## Saccharomyces cerevisiae DIF1 (Damage-regulated import facilitator 1) [O13577]

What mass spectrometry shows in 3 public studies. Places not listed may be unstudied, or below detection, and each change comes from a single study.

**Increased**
- 10 h vs 0 h in sporulation medium — diploid SK1 budding yeast cells — 1.9x (n=3)
- 2 h glycerol at 37°C vs glucose, wild type — Saccharomyces cerevisiae BY4741 cells — 1.9x (n=4)

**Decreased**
- ndt80 deletion vs wild type, both at 10 h in sporulation medium — diploid SK1 budding yeast cells — 2.2x (n=3)

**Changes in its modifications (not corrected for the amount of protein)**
- S104 phosphorylation (O13577): nitrogen starvation vs exponential growth, wild type — Saccharomyces cerevisiae wild-type cells grown in synthetic dextrose complete medium — 2.2x lower (n=6)
- S60 phosphorylation (O13577): nitrogen starvation vs exponential growth, wild type — Saccharomyces cerevisiae wild-type cells grown in synthetic dextrose complete medium — 1.6x lower (n=6)
- T102 phosphorylation (O13577): nitrogen starvation vs exponential growth, wild type — Saccharomyces cerevisiae wild-type cells grown in synthetic dextrose complete medium — 8.2x lower (n=6)